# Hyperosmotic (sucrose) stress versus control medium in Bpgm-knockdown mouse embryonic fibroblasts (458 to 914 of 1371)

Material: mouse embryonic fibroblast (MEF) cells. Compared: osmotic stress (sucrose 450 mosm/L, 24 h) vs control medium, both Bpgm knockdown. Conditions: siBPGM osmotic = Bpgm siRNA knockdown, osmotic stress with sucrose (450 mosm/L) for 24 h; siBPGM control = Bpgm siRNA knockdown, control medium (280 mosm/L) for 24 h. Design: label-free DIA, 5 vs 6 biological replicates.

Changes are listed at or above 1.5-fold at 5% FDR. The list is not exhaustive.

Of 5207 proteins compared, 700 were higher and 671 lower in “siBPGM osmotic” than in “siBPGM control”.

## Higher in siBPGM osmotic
* Zc3h3 [Q8CHP0]: 2.6x, 4/4 agree
* Jun [P05627]: 2.6x, 5/5 agree
* Mllt3 [A2AM29]: 2.6x, 5/5 agree
* Plaur [P35456]: 2.6x, 5/5 agree
* Klf3 [Q60980]: 2.6x, 5/5 agree
* Degs1 [O09005]: 2.6x, 5/5 agree
* Sgo2a [Q7TSY8]: 2.6x, 5/5 agree
* Slc5a6 [Q5U4D8]: 2.6x, 5/5 agree
* Ifrd1 [P19182]: 2.6x, 5/5 agree
* Nxt1 [Q9QZV9]: 2.6x, 4/4 agree
* Bmper [Q8CJ69]: 2.6x, 5/5 agree
* Plxdc2 [Q9DC11]: 2.6x, 5/5 agree
* Plk1 [Q07832]: 2.6x, 5/5 agree
* Rab7a [P51150]: 2.5x, 5/5 agree
* Dcn [P28654]: 2.5x, 5/5 agree
* Cd151 [O35566]: 2.5x, 5/5 agree
* Kif20a [P97329]: 2.5x, 5/5 agree
* Gtse1 [Q8R080]: 2.5x, 5/5 agree
* Sgce [O70258]: 2.5x, 4/4 agree
* Ccnb1 [P24860]: 2.5x, 5/5 agree
* Pld3 [O35405]: 2.5x, 5/5 agree
* Ddx52 [Q8K301]: 2.5x, 5/5 agree
* Ctsa [P16675]: 2.5x, 5/5 agree
* Jak1 [P52332]: 2.5x, 5/5 agree
* Ak4 [Q9WUR9]: 2.5x, 5/5 agree
* Them6 [Q80ZW2]: 2.5x, 5/5 agree
* Slc4a7 [Q8BTY2]: 2.5x, 5/5 agree
* Slc25a15 [Q9WVD5]: 2.5x, 4/4 agree
* Wdr81 [Q5ND34]: 2.5x, 5/5 agree
* H2-D1 [P01899]: 2.5x, 5/5 agree
* Tnc [Q80YX1]: 2.5x, 5/5 agree
* Adarb1 [Q91ZS8]: 2.5x, 4/4 agree
* Sord [Q64442]: 2.4x, 5/5 agree
* Morc2a [Q69ZX6]: 2.4x, 5/5 agree
* Lmbrd2 [Q8C561]: 2.4x, 5/5 agree
* Sec14l1 [A8Y5H7]: 2.4x, 5/5 agree
* Kbtbd4 [Q8R179]: 2.4x, 5/5 agree
* Gab1 [Q9QYY0]: 2.4x, 5/5 agree
* Agpat5 [Q9D1E8]: 2.4x, 5/5 agree
* Gtf2h1 [Q9DBA9]: 2.4x, 5/5 agree
* Ndufs6 [P52503]: 2.4x, 5/5 agree
* Rpp25 [Q91WE3]: 2.4x, 5/5 agree
* Bdh1 [Q80XN0]: 2.4x, 5/5 agree
* Cyp51a1 [Q8K0C4]: 2.4x, 5/5 agree
* Recql4 [Q75NR7]: 2.4x, 5/5 agree
* Acot13 [Q9CQR4]: 2.4x, 5/5 agree
* Stx3 [Q64704]: 2.4x, 5/5 agree
* Max [P28574]: 2.4x, 5/5 agree
* Sgpl1 [Q8R0X7]: 2.4x, 5/5 agree
* Otud7b [B2RUR8]: 2.3x, 5/5 agree
* Stard13 [Q923Q2]: 2.3x, 5/5 agree
* Avl9 [Q80U56]: 2.3x, 5/5 agree
* Top3a [O70157]: 2.3x, 4/5 agree
* Mphosph8 [Q3TYA6]: 2.3x, 5/5 agree
* Ccnl1 [Q52KE7]: 2.3x, 5/5 agree
* Hk1 [P17710]: 2.3x, 5/5 agree
* Polrmt [Q8BKF1]: 2.3x, 5/5 agree
* Slco2a1 [Q9EPT5]: 2.3x, 5/5 agree
* Fam234a [Q8C0Z1]: 2.3x, 5/5 agree
* Tmem106b [Q80X71]: 2.3x, 5/5 agree
* Ero1a [Q8R180]: 2.3x, 5/5 agree
* Lrch4 [Q921G6]: 2.3x, 5/5 agree
* Prpf38b [Q80SY5]: 2.3x, 5/5 agree
* Srek1 [Q8BZX4]: 2.3x, 5/5 agree
* Tmx2 [Q9D710]: 2.3x, 5/5 agree
* Nsmce2 [Q91VT1]: 2.3x, 5/5 agree
* Numb [Q9QZS3]: 2.3x, 5/5 agree
* Hs6st2 [Q80UW0]: 2.3x, 5/5 agree
* Chmp2b [Q8BJF9]: 2.3x, 5/5 agree
* Cers6 [Q8C172]: 2.3x, 5/5 agree
* Ddr2 [Q62371]: 2.3x, 5/5 agree
* Tmem14c [Q9CQN6]: 2.3x, 5/5 agree
* Ddx10 [Q80Y44]: 2.3x, 5/5 agree
* Epb41l5 [Q8BGS1]: 2.2x, 5/5 agree
* Lamp1 [P11438]: 2.2x, 5/5 agree
* Ccnt1 [Q9QWV9]: 2.2x, 5/5 agree
* Irgm1 [Q60766]: 2.2x, 5/5 agree
* M6pr [P24668]: 2.2x, 5/5 agree
* Gls [D3Z7P3]: 2.2x, 5/5 agree
* Sumf1 [Q8R0F3]: 2.2x, 5/5 agree
* Rras2 [P62071]: 2.2x, 5/5 agree
* Junb [P09450]: 2.2x, 5/5 agree
* Apbb2 [Q9DBR4]: 2.2x, 5/5 agree
* Atp7a [Q64430]: 2.2x, 5/5 agree
* Rbm27 [Q5SFM8]: 2.2x, 5/5 agree
* Aff4 [Q9ESC8]: 2.2x, 5/5 agree
* Dhcr24 [Q8VCH6]: 2.2x, 5/5 agree
* Rtn3 [Q9ES97]: 2.2x, 5/5 agree
* Nup50 [Q9JIH2]: 2.2x, 5/5 agree
* Cdc20 [Q9JJ66]: 2.2x, 5/5 agree
* Suox [Q8R086]: 2.2x, 5/5 agree
* Gba1 [P17439]: 2.2x, 5/5 agree
* Amot [Q8VHG2]: 2.2x, 5/5 agree
* Pnn [O35691]: 2.2x, 5/5 agree
* Pip5k1a [P70182]: 2.2x, 5/5 agree
* Kif23 [E9Q5G3]: 2.2x, 5/5 agree
* Lss [Q8BLN5]: 2.2x, 5/5 agree
* Pbxip1 [Q3TVI8]: 2.2x, 5/5 agree
* Cadm1 [Q8R5M8]: 2.2x, 5/5 agree
* Cd276 [Q8VE98]: 2.1x, 3/3 agree
* Mepce [Q8K3A9]: 2.1x, 5/5 agree
* Ddx24 [Q9ESV0]: 2.1x, 5/5 agree
* Tmem63b [Q3TWI9]: 2.1x, 5/5 agree
* Senp1 [P59110]: 2.1x, 5/5 agree
* Phf6 [Q9D4J7]: 2.1x, 5/5 agree
* Nrde2 [Q80XC6]: 2.1x, 5/5 agree
* Acsl4 [Q9QUJ7]: 2.1x, 5/5 agree
* Acot9 [Q9R0X4]: 2.1x, 5/5 agree
* Tnfrsf10b [Q9QZM4]: 2.1x, 5/5 agree
* Prp4k [Q61136]: 2.1x, 5/5 agree
* Dnajb4 [Q9D832]: 2.1x, 5/5 agree
* Rab22a [P35285]: 2.1x, 5/5 agree
* Keap1 [Q9Z2X8]: 2.1x, 5/5 agree
* Dtx2 [Q8R3P2]: 2.1x, 5/5 agree
* Dnajc25 [A2ALW5]: 2.1x, 5/5 agree
* Edem3 [Q2HXL6]: 2.1x, 5/5 agree
* Dipk2a [Q3USZ8]: 2.1x, 5/5 agree
* Tmem41b [Q8K1A5]: 2.1x, 4/5 agree
* Tprn [A2AI08]: 2.1x, 5/5 agree
* Scaf4 [Q7TSH6]: 2.1x, 4/4 agree
* Ndufb9 [Q9CQJ8]: 2.1x, 4/4 agree
* Ndufaf2 [Q59J78]: 2.1x, 5/5 agree
* Nsdhl [Q9R1J0]: 2.1x, 5/5 agree
* FRRS1 [Q8K385]: 2.1x, 5/5 agree
* Rap2c [Q8BU31]: 2.1x, 5/5 agree
* Hexim1 [Q8R409]: 2.1x, 5/5 agree
* Lrrc8a [Q80WG5]: 2x, 5/5 agree
* Htra1 [Q9R118]: 2x, 5/5 agree
* Tbc1d15 [Q9CXF4]: 2x, 5/5 agree
* Hspa2 [P17156]: 2x, 5/5 agree
* Wwp2 [Q9DBH0]: 2x, 5/5 agree
* Vamp7 [P70280]: 2x, 5/5 agree
* Ldlr [P35951]: 2x, 5/5 agree
* Nt5dc3 [Q3UHB1]: 2x, 5/5 agree
* Cdh2 [P15116]: 2x, 5/5 agree
* Tfrc [Q62351]: 2x, 5/5 agree
* Sh3d19 [Q91X43]: 2x, 5/5 agree
* Vti1a [O89116]: 2x, 5/5 agree
* Rpf1 [Q7TND5]: 2x, 5/5 agree
* Maoa [Q64133]: 2x, 5/5 agree
* Ddx47 [Q9CWX9]: 2x, 5/5 agree
* Utp23 [Q9CX11]: 2x, 5/5 agree
* Smyd3 [Q9CWR2]: 2x, 5/5 agree
* Acsl3 [Q9CZW4]: 2x, 5/5 agree
* Atp6v1h [Q8BVE3]: 2x, 5/5 agree
* Krt19 [P19001]: 2x, 5/5 agree
* Mospd2 [Q9CWP6]: 2x, 5/5 agree
* Zbtb20 [Q8K0L9]: 2x, 5/5 agree
* Pcdhga4 [Q91XY4]: 2x, 4/4 agree
* Nadk2 [Q8C5H8]: 2x, 5/5 agree
* Gpm6a [P35802]: 2x, 5/5 agree
* Baz1a [O88379]: 2x, 5/5 agree
* Cisd3 [B1AR13]: 2x, 4/4 agree
* Fv4 [P11370]: 2x, 5/5 agree
* Mafg [O54790]: 2x, 5/5 agree
* Hmga1 [P17095]: 2x, 5/5 agree
* Hk2 [O08528]: 2x, 5/5 agree
* Abcg2 [Q7TMS5]: 2x, 5/5 agree
* Man1a1 [P45700]: 2x, 5/5 agree
* Retreg1 [Q8VE91]: 2x, 5/5 agree
* Rassf1 [Q99MK9]: 2x, 5/5 agree
* Yars2 [Q8BYL4]: 2x, 5/5 agree
* Gna13 [P27601]: 2x, 5/5 agree
* Fundc1 [Q9DB70]: 2x, 5/5 agree
* Gclc [P97494]: 2x, 5/5 agree
* Srfbp1 [Q9CZ91]: 1.9x, 5/5 agree
* Ncbp2 [Q9CQ49]: 1.9x, 5/5 agree
* Vamp8 [O70404]: 1.9x, 5/5 agree
* Rab9a [Q9R0M6]: 1.9x, 5/5 agree
* Npc1 [O35604]: 1.9x, 5/5 agree
* Creg1 [O88668]: 1.9x, 5/5 agree
* Ephb3 [P54754]: 1.9x, 5/5 agree
* Adam17 [Q9Z0F8]: 1.9x, 5/5 agree
* Slc38a1 [Q8K2P7]: 1.9x, 5/5 agree
* Dcbld2 [Q91ZV3]: 1.9x, 5/5 agree
* Ecsit [Q9QZH6]: 1.9x, 5/5 agree
* Rbbp6 [P97868]: 1.9x, 5/5 agree
* Vma22 [Q8VE99]: 1.9x, 5/5 agree
* Slc16a3 [P57787]: 1.9x, 5/5 agree
* Cdkn2aip [Q8BI72]: 1.9x, 5/5 agree
* Anapc7 [Q9WVM3]: 1.9x, 5/5 agree
* Gprc5a [Q8BHL4]: 1.9x, 5/5 agree
* Dhx40 [Q6PE54]: 1.9x, 5/5 agree
* Cds2 [Q99L43]: 1.9x, 4/4 agree
* Bsg [P18572]: 1.9x, 5/5 agree
* Dnaja1 [P63037]: 1.9x, 5/5 agree
* Rbm19 [Q8R3C6]: 1.9x, 5/5 agree
* Hsph1 [Q61699]: 1.9x, 5/5 agree
* Mtf2 [Q02395]: 1.9x, 5/5 agree
* Alkbh5 [Q3TSG4]: 1.9x, 5/5 agree
* Gm2a [Q60648]: 1.9x, 4/5 agree
* Runx1 [Q03347]: 1.9x, 5/5 agree
* Sdad1 [Q80UZ2]: 1.9x, 5/5 agree
* Hmgcr [Q01237]: 1.9x, 5/5 agree
* Rhpn2 [Q8BWR8]: 1.9x, 5/5 agree
* Topors [Q80Z37]: 1.9x, 5/5 agree
* Atl2 [Q6PA06]: 1.9x, 5/5 agree
* Gmnn [O88513]: 1.9x, 4/4 agree
* Nom1 [Q3UFM5]: 1.9x, 5/5 agree
* Sdf2 [Q9DCT5]: 1.9x, 5/5 agree
* Safb [D3YXK2]: 1.9x, 5/5 agree
* Gja1 [P23242]: 1.9x, 5/5 agree
* Clcn7 [O70496]: 1.9x, 5/5 agree
* Utp14a [Q640M1]: 1.9x, 5/5 agree
* Mbd1 [Q9Z2E2]: 1.9x, 5/5 agree
* Krt8/Prph/Vim/… [P11679]: 1.9x, 5/5 agree
* Ythdc1 [E9Q5K9]: 1.9x, 5/5 agree
* Nol10 [Q5RJG1]: 1.9x, 5/5 agree
* Srrt [Q99MR6]: 1.9x, 5/5 agree
* P2rx7 [Q9Z1M0]: 1.9x, 5/5 agree
* Steap1 [Q9CWR7]: 1.9x, 5/5 agree
* Ephx1 [Q9D379]: 1.9x, 5/5 agree
* Unc5b [Q8K1S3]: 1.9x, 4/5 agree
* Snx8 [Q8CFD4]: 1.9x, 5/5 agree
* Egfr [Q01279]: 1.9x, 5/5 agree
* Nxf1 [Q99JX7]: 1.9x, 5/5 agree
* Atp6v1c1 [Q9Z1G3]: 1.9x, 5/5 agree
* Glyr1 [Q922P9]: 1.9x, 5/5 agree
* Slc27a3 [O88561]: 1.9x, 5/5 agree
* Acox1 [Q9R0H0]: 1.8x, 5/5 agree
* Tmem11 [Q8BK08]: 1.8x, 5/5 agree
* Lsg1 [Q3UM18]: 1.8x, 5/5 agree
* Por [P37040]: 1.8x, 5/5 agree
* Chd2/Chd1 [E9PZM4]: 1.8x, 5/5 agree
* Palm3 [A2TJV2]: 1.8x, 5/5 agree
* Agfg2 [Q80WC7]: 1.8x, 5/5 agree
* Plscr1 [Q9JJ00]: 1.8x, 5/5 agree
* Safb2 [Q80YR5]: 1.8x, 5/5 agree
* Acot2 [Q9QYR9]: 1.8x, 5/5 agree

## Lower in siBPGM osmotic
* Atg3 [Q9CPX6]: 2.1x, 5/5 agree
* Map1b [P14873]: 2.1x, 5/5 agree
* Nelfa [Q8BG30]: 2.1x, 5/5 agree
* Crb2 [Q80YA8]: 2.1x, 5/5 agree
* Ube3a [O08759]: 2.1x, 5/5 agree
* Gltp [Q9JL62]: 2.1x, 4/4 agree
* Grk2 [Q99MK8]: 2.1x, 3/3 agree
* Med1 [Q925J9]: 2.1x, 5/5 agree
* Eml3 [Q8VC03]: 2.1x, 5/5 agree
* Cfap36 [Q8C6E0]: 2.1x, 2/2 agree
* H1-2 [P15864]: 2.1x, 5/5 agree
* Q8C3W1, Uncharacterized protein C1orf198 homolog: 2.1x, 5/5 agree
* Sh3pxd2b [A2AAY5]: 2.1x, 5/5 agree
* Pfas [Q5SUR0]: 2.1x, 5/5 agree
* Pde6d [O55057]: 2.1x, 5/5 agree
* Osgep [Q8BWU5]: 2.1x, 5/5 agree
* Efemp1 [Q8BPB5]: 2.1x, 5/5 agree
* Tubb6 [Q922F4]: 2.1x, 5/5 agree
* Arhgdib [Q61599]: 2.1x, 5/5 agree
* Slfn9 [B1ARD6]: 2.1x, 5/5 agree
* Kif1c/Kif1b [O35071]: 2.1x, 5/5 agree
* Actg2/Acta1 [P63268]: 2.1x, 5/5 agree
* Ado [Q6PDY2]: 2.1x, 5/5 agree
* Gnpnat1 [Q9JK38]: 2.1x, 4/4 agree
* Arpp19 [P56212]: 2.1x, 5/5 agree
* Ptx3 [P48759]: 2x, 3/3 agree
* Limd1 [Q9QXD8]: 2x, 4/4 agree
* Itgb3 [O54890]: 2x, 5/5 agree
* Pola1 [P33609]: 2x, 5/5 agree
* Fbln2 [P37889]: 2x, 5/5 agree
* Skt [A2AQ25]: 2x, 5/5 agree
* S100a11 [P50543]: 2x, 5/5 agree
* Atox1 [O08997]: 2x, 3/3 agree
* Cnot2 [Q8C5L3]: 2x, 5/5 agree
* Nfia [Q02780]: 2x, 4/4 agree
* Atn1 [O35126]: 2x, 5/5 agree
* Gulp1 [Q8K2A1]: 2x, 5/5 agree
* Ltv1 [Q6NSQ7]: 2x, 5/5 agree
* Gss [P51855]: 2x, 5/5 agree
* Pmm1 [O35621]: 2x, 3/3 agree
* Knstrn [Q9D9Z1]: 2x, 5/5 agree
* Acta1 [P68134]: 2x, 5/5 agree
* Cdc42ep1 [Q91W92]: 2x, 5/5 agree
* Haus7 [Q8BKT8]: 2x, 4/4 agree
* Elf2 [Q9JHC9]: 2x, 5/5 agree
* Arhgap29 [Q8CGF1]: 2x, 5/5 agree
* Tpst1 [O70281]: 2x, 5/5 agree
* Abi2 [P62484]: 2x, 5/5 agree
* Micall2 [Q3TN34]: 2x, 5/5 agree
* Gtf2i [Q9ESZ8]: 2x, 5/5 agree
* Psme2 [P97372]: 2x, 5/5 agree
* Snf8 [Q9CZ28]: 2x, 5/5 agree
* Wasf2 [Q8BH43]: 2x, 5/5 agree
* Pik3r1 [P26450]: 2x, 4/4 agree
* Wrnip1 [Q91XU0]: 2x, 5/5 agree
* Nt5c3b [Q3UFY7]: 2x, 4/4 agree
* Gorasp2 [Q99JX3]: 2x, 4/4 agree
* Abhd16a [Q9Z1Q2]: 2x, 5/5 agree
* Gstm2 [P15626]: 2x, 4/4 agree
* Gins1 [Q9CZ15]: 2x, 5/5 agree
* Mcmbp [Q8R3C0]: 2x, 5/5 agree
* Ahsa2 [Q8N9S3]: 2x, 5/5 agree
* Ufc1 [Q9CR09]: 2x, 4/5 agree
* Pdcd5 [P56812]: 2x, 5/5 agree
* Cops8 [Q8VBV7]: 2x, 5/5 agree
* Psmg4 [P0C7N9]: 2x, 3/3 agree
* Kif15 [Q6P9L6]: 2x, 5/5 agree
* Nmi [O35309]: 2x, 5/5 agree
* Sh3bgrl3 [Q91VW3]: 1.9x, 5/5 agree
* Tmem205 [Q91XE8]: 1.9x, 5/5 agree
* Zeb2 [Q9R0G7]: 1.9x, 5/5 agree
* Casp7 [P97864]: 1.9x, 5/5 agree
* Htt [P42859]: 1.9x, 5/5 agree
* Aarsd1 [Q3THG9]: 1.9x, 5/5 agree
* Lrrc41 [Q8K1C9]: 1.9x, 4/4 agree
* Nsfl1c [Q9CZ44]: 1.9x, 5/5 agree
* Vwa5a [Q99KC8]: 1.9x, 5/5 agree
* Mrpl34 [Q99N91]: 1.9x, 5/5 agree
* Rps12 [P63323]: 1.9x, 5/5 agree
* Csnk2b [P67871]: 1.9x, 4/4 agree
* Nelfe [P19426]: 1.9x, 5/5 agree
* Abr [Q5SSL4]: 1.9x, 5/5 agree
* Bckdk [O55028]: 1.9x, 5/5 agree
* Q9CRC3, UPF0235 protein C15orf40 homolog: 1.9x, 4/5 agree
* Glod4 [Q9CPV4]: 1.9x, 5/5 agree
* Akt1 [P31750]: 1.9x, 4/4 agree
* Trmt1 [Q3TX08]: 1.9x, 5/5 agree
* H2ac15 [Q8CGP7]: 1.9x, 5/5 agree
* Ptk2 [P34152]: 1.9x, 5/5 agree
* Anp32a [O35381]: 1.9x, 5/5 agree
* Rps6ka3 [P18654]: 1.9x, 5/5 agree
* Uri1 [Q3TLD5]: 1.9x, 4/4 agree
* Disp1 [Q3TDN0]: 1.9x, 4/4 agree
* FAM120A [Q6A0A9]: 1.9x, 5/5 agree
* Cnot6 [Q8K3P5]: 1.9x, 5/5 agree
* Umps [P13439]: 1.9x, 5/5 agree
* Timeless [Q9R1X4]: 1.9x, 5/5 agree
* Adprs [Q8CG72]: 1.9x, 2/2 agree
* Stmn1 [P54227]: 1.9x, 5/5 agree
* Mrpl57 [Q9CQF8]: 1.9x, 5/5 agree
* Mettl1 [Q9Z120]: 1.9x, 5/5 agree
* Hspbap1 [Q8BK58]: 1.9x, 5/5 agree
* Acyp1 [P56376]: 1.9x, 3/3 agree
* Dnmt3a [O88508]: 1.9x, 5/5 agree
* Haus3 [Q8QZX2]: 1.9x, 3/3 agree
* Elp3 [Q9CZX0]: 1.9x, 5/5 agree
* Itpr1 [P11881]: 1.9x, 5/5 agree
* Cryzl1 [Q921W4]: 1.9x, 5/5 agree
* Cip2a [Q8BWY9]: 1.9x, 5/5 agree
* Rps21 [Q9CQR2]: 1.9x, 5/5 agree
* Rpl29 [P47915]: 1.9x, 5/5 agree
* Mrtfb [P59759]: 1.9x, 4/4 agree
* Pus7 [Q91VU7]: 1.9x, 5/5 agree
* Fkbp1a [P26883]: 1.9x, 5/5 agree
* Dst [Q91ZU6]: 1.9x, 5/5 agree
* Pdlim7 [Q3TJD7]: 1.9x, 5/5 agree
* Larp1 [Q6ZQ58]: 1.9x, 5/5 agree
* Elp4 [Q9ER73]: 1.9x, 4/5 agree
* Cfdp1 [O88271]: 1.9x, 5/5 agree
* Ube2c [Q9D1C1]: 1.9x, 4/4 agree
* Pkmyt1 [Q9ESG9]: 1.9x, 3/3 agree
* Lrch3 [Q8BVU0]: 1.9x, 5/5 agree
* Bacc1 [Q9DCT6]: 1.9x, 4/5 agree
* Ubl4a [P21126]: 1.9x, 4/4 agree
* Tcea1 [P10711]: 1.9x, 5/5 agree
* Znf706 [Q9D115]: 1.9x, 5/5 agree
* Paics [Q9DCL9]: 1.9x, 5/5 agree
* Map1a [Q9QYR6]: 1.8x, 4/5 agree
* Jund [P15066]: 1.8x, 5/5 agree
* Sh3glb2 [Q8R3V5]: 1.8x, 5/5 agree
* Fam98b [Q80VD1]: 1.8x, 5/5 agree
* Ubr2 [Q6WKZ8]: 1.8x, 5/5 agree
* Uba2 [Q9Z1F9]: 1.8x, 5/5 agree
* Dync1li2 [Q6PDL0]: 1.8x, 5/5 agree
* Dnaaf5 [B9EJR8]: 1.8x, 5/5 agree
* Col12a1 [Q60847]: 1.8x, 5/5 agree
* Atxn10 [P28658]: 1.8x, 5/5 agree
* Naa10 [Q9QY36]: 1.8x, 5/5 agree
* Smad4 [P97471]: 1.8x, 5/5 agree
* Vasp [P70460]: 1.8x, 5/5 agree
* Tssc4 [Q9JHE7]: 1.8x, 3/3 agree
* Cdk7 [Q03147]: 1.8x, 5/5 agree
* Mark3 [Q03141]: 1.8x, 5/5 agree
* Naxe [Q8K4Z3]: 1.8x, 5/5 agree
* Igf2bp2 [Q5SF07]: 1.8x, 5/5 agree
* Pebp1 [P70296]: 1.8x, 5/5 agree
* Naga [Q9QWR8]: 1.8x, 5/5 agree
* Capns1 [O88456]: 1.8x, 5/5 agree
* Cdk4 [P30285]: 1.8x, 5/5 agree
* H1-1 [P43275]: 1.8x, 5/5 agree
* Smap2 [Q7TN29]: 1.8x, 5/5 agree
* Nedd1 [P33215]: 1.8x, 5/5 agree
* Hmgb3 [O54879]: 1.8x, 5/5 agree
* Rab4b [Q91ZR1]: 1.8x, 5/5 agree
* Akap9 [Q70FJ1]: 1.8x, 4/5 agree
* Timm21 [Q8CCM6]: 1.8x, 4/4 agree
* Caskin2 [Q8VHK1]: 1.8x, 3/3 agree
* Ubr5 [Q80TP3]: 1.8x, 5/5 agree
* Acy1 [Q99JW2]: 1.8x, 3/3 agree
* Pals2 [Q9JLB0]: 1.8x, 5/5 agree
* Ddi2 [A2ADY9]: 1.8x, 5/5 agree
* Tbcb [Q9D1E6]: 1.8x, 5/5 agree
* Tubb2a/Tubb2b [Q7TMM9]: 1.8x, 5/5 agree
* Myh11/Myh9 [O08638]: 1.8x, 5/5 agree
* Uprt [B1AVZ0]: 1.8x, 3/3 agree
* Mif [P34884]: 1.8x, 5/5 agree
* Pfdn6 [Q03958]: 1.8x, 5/5 agree
* Rbm12 [Q8R4X3]: 1.8x, 5/5 agree
* Col5a2 [Q3U962]: 1.8x, 5/5 agree
* Pak3 [Q61036]: 1.8x, 4/4 agree
* Chtf18 [Q8BIW9]: 1.8x, 5/5 agree
* Crip2 [Q9DCT8]: 1.8x, 5/5 agree
* Lims1 [Q99JW4]: 1.8x, 5/5 agree
* Pxn [Q8VI36]: 1.8x, 5/5 agree
* Aif1l [Q9EQX4]: 1.8x, 5/5 agree
* Anapc5 [Q8BTZ4]: 1.8x, 5/5 agree
* Arfgap3 [Q9D8S3]: 1.8x, 5/5 agree
* Drap1 [Q9D6N5]: 1.8x, 5/5 agree
* Klc1 [O88447]: 1.8x, 5/5 agree
* Clip1 [Q922J3]: 1.8x, 5/5 agree
* Rsrc2 [A2RTL5]: 1.8x, 5/5 agree
* Ulk1 [O70405]: 1.8x, 5/5 agree
* Dnpep [Q9Z2W0]: 1.8x, 5/5 agree
* Rrm2 [P11157]: 1.8x, 5/5 agree
* Fkbp7 [O54998]: 1.8x, 4/5 agree
* Scamp1 [Q8K021]: 1.8x, 5/5 agree
* Gmip [Q6PGG2]: 1.8x, 5/5 agree
* Gpx1 [P11352]: 1.8x, 5/5 agree
* Cttnbp2nl [Q99LJ0]: 1.8x, 5/5 agree
* Brca1 [P48754]: 1.8x, 5/5 agree
* Dab2 [P98078]: 1.8x, 5/5 agree
* Uba3 [Q8C878]: 1.8x, 5/5 agree
* Ranbp1 [P34022]: 1.8x, 5/5 agree
* Aldh16a1 [Q571I9]: 1.8x, 5/5 agree
* Shroom3 [Q9QXN0]: 1.8x, 5/5 agree
* Ppp1r9b [Q6R891]: 1.8x, 5/5 agree
* Setd3 [Q91WC0]: 1.8x, 5/5 agree
* Chmp5 [Q9D7S9]: 1.8x, 5/5 agree
* Golga3 [P55937]: 1.8x, 5/5 agree
* Tubb4b/Tubb5/Tubb2a/… [P68372]: 1.8x, 5/5 agree
* Pald1 [P70261]: 1.8x, 5/5 agree
* Dcaf8 [Q8N7N5]: 1.8x, 5/5 agree
* Pithd1 [Q8BWR2]: 1.8x, 4/4 agree
* Fabp5 [Q05816]: 1.8x, 5/5 agree
* Cul4a [Q3TCH7]: 1.7x, 5/5 agree
* Map3k7 [Q62073]: 1.7x, 5/5 agree
* Map3k4 [O08648]: 1.7x, 5/5 agree
* Czib [Q8BHG2]: 1.7x, 4/4 agree
* Eya3 [P97480]: 1.7x, 5/5 agree
* Plcb3 [P51432]: 1.7x, 5/5 agree
* Med22 [Q62276]: 1.7x, 5/5 agree
* Ppia [P17742]: 1.7x, 5/5 agree
* Ddah2 [Q99LD8]: 1.7x, 5/5 agree
* Ncor2 [Q9WU42]: 1.7x, 5/5 agree
* Cc2d1b [Q8BRN9]: 1.7x, 5/5 agree
* Ppp4c [P97470]: 1.7x, 5/5 agree
* Klc2 [O88448]: 1.7x, 5/5 agree
* Mxra7 [Q9CZH7]: 1.7x, 4/4 agree
* Smap [Q9R0P4]: 1.7x, 5/5 agree
* Park7 [Q99LX0]: 1.7x, 5/5 agree
* Psme3 [P61290]: 1.7x, 5/5 agree
* Pola2 [P33611]: 1.7x, 4/5 agree
* Tln1 [P26039]: 1.7x, 5/5 agree
* Ppil1 [Q9D0W5]: 1.7x, 5/5 agree
* Ptpn12 [P35831]: 1.7x, 5/5 agree
* Q80X32, UPF0461 protein C5orf24 homolog: 1.7x, 5/5 agree
* Sox4 [Q06831]: 1.7x, 4/4 agree
* Gemin6 [Q9CX53]: 1.7x, 5/5 agree